## RTN4 – Reticulon, Equus caballus

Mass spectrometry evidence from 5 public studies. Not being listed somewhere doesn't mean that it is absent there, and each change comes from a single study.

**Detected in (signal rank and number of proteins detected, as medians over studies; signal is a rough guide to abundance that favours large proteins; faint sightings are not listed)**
- myofibroblasts — rank 130 of 3200 (1 study)
- right ventricle — rank 200 of 4600 (1 study)
- right atrium — rank 330 of 3900 (2 studies, 130 to 520)
- left ventricle — rank 410 of 3600 (2 studies, 210 to 620)
- left atrium — rank 510 of 3100 (3 studies, 210 to 660)
- deep digital flexor tendon — rank 720 of 3900 (1 study)
- superficial digital flexor tendon — rank 810 of 4600 (1 study)
- common digital extensor tendon — rank 770 of 3800 (1 study)